# Homo sapiens KIF4B, Chromosome-associated kinesin KIF4B [Q2VIQ3]

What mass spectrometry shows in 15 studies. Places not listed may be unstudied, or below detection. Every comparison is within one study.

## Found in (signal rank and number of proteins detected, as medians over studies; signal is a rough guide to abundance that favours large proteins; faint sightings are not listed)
HepAD38 cells  rank 1500 of 4400 (1 study)
OCI cells  rank 1200 of 2900 (1 study)
decidua  rank 1000 of 1900 (1 study)
MAST109 cells  rank 3100 of 8700 (1 study)
Mast97 cells  rank 3100 of 8700 (1 study)
KCNR cells  rank 3300 of 8700 (1 study)
pluripotent stem cells  rank 2900 of 5600 (1 study)
medulloblastoma  rank 3400 of 7200 (1 study)
SH-SY5Y cells  rank 4100 of 8100 (2 studies, 3900 to 4300)
brain microvascular endothelial cells  rank 4100 of 6500 (2 studies, 3000 to 5100)
BE(2)-C cells  rank 4800 of 7400 (1 study)

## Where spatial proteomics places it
mitochondrial inner membrane, mitochondrial intermembrane space (UniProt gives nucleus and cytoplasm)  HEK293 cells

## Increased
triciribine (6 h) vs DMSO (6 h) — human ALL-SIL T-cell acute lymphoblastic leukemia cells — 1.3× (n=4)
Torin plus CK2 inhibitor vs Torin alone — cultured human cells (FamC set) — 1.4× (n=4)

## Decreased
HSV-1 infection 36 h vs 0 h — human gingival fibroblasts cultured in vitro — 1.7× (n=3)
HSV-1 infection 48 h vs 0 h — human gingival fibroblasts cultured in vitro — 1.6× (n=3)
HSV-1 infection 72 h vs 0 h — human gingival fibroblasts cultured in vitro — 1.9× (n=3)
narciclasine (24 h) vs DMSO — human HMC3 microglial cells — 1.8× (n=3)
β-boswellic acid (50 µM, 48 h) vs untreated — human PC-3 prostate cancer cells — 3.1× (n=3)